== JAC1, Dirigent protein in Oryza sativa ==

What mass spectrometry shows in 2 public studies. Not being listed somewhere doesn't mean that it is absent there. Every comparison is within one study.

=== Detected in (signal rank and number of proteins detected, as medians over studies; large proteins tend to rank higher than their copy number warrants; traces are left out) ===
* leaf (Oryza sativa with Schizotetranychus oryzae); rank 13 of 510 (1 study)

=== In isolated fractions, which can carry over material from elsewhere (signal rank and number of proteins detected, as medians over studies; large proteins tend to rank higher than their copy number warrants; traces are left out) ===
* leaf, plasma membrane; rank 4 of 2000 (1 study)

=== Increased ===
* Schizotetranychus oryzae infestation vs control, in leaves of greenhouse-grown Oryza sativa cv. Nipponbare plants: 24x (n=3)